**Gdi – Rab GDP dissociation inhibitor in Drosophila melanogaster**

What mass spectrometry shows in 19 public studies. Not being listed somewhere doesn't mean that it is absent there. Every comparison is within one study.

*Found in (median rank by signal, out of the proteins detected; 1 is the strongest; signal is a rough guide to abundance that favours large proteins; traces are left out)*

  head  no. 97 of 5300 (3 studies, 65 to 170)
  S2R+ cells  no. 140 of 4200 (1 study)
  testis  no. 180 of 5700 (1 study)
  prepupa  no. 220 of 6900 (1 study)
  embryo  no. 110 of 1600 (1 study)
  larva  no. 210 of 5100 (2 studies, 190 to 240)
  S2 cells (Drosophila melanogaster with Cricket paralysis virus)  no. 120 of 1400 (1 study)
  midgut  no. 130 of 1400 (3 studies, 97 to 210)
  S2 cells  no. 140 of 1400 (1 study)
  flight muscle  no. 300 of 2200 (1 study)
  whole body  no. 370 of 3100 (3 studies, 330 to 400)
  trachea  no. 320 of 700 (1 study)
  male accessory gland  no. 630 of 1500 (1 study)
  female reproductive tract  no. 1100 of 1700 (1 study)

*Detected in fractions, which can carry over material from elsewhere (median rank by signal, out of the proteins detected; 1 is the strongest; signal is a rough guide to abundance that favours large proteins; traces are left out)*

  brain, mitochondria  no. 37 of 2000 (1 study)
  L2-4 cells, cytoplasm  no. 110 of 3300 (1 study)
  L2-4 cells, membranes  no. 160 of 3900 (1 study)
  L2-4 cells, soluble nuclear extract  no. 190 of 3800 (1 study)
  L2-4 cells, chromatin  no. 210 of 3400 (1 study)

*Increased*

  indirect flight muscles of adult Drosophila melanogaster | salm knockdown vs wild type | 1.4x (n=2)

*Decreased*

  fat body of third instar Drosophila melanogaster larvae | POLγ exonuclease-deficient mtDNA mutator vs tamas wild-type control | 1.5x (n=4)